Title: H1-0 (H1.0 linker histone), Felis catus

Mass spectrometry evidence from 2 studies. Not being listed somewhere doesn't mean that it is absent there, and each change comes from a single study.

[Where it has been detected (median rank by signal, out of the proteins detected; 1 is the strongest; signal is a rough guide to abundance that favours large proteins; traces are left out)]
* connective tissue [no. 320 of 1800 (1 study)]
* skeletal muscle [no. 380 of 2100 (1 study)]
* renal medulla [no. 1300 of 2400 (1 study)]
* renal cortex [no. 1500 of 2600 (1 study)]